Title: modA – Periplasmic molybdate-binding protein, Methanococcus maripaludis

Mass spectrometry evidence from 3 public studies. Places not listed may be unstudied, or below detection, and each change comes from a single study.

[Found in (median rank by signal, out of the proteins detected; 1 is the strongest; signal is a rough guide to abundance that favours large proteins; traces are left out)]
cultured cells: #61 of 710 (2 studies, 53 to 69)
cultured cells (Methanococcus maripaludis with Desulfovibrio vulgaris): #1400 of 3000 (1 study)

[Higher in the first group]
HR2 coculture sample 300 vs ancestral coculture — syntrophic coculture of Methanococcus maripaludis and Desulfovibrio vulgaris — 2.7x (n=5)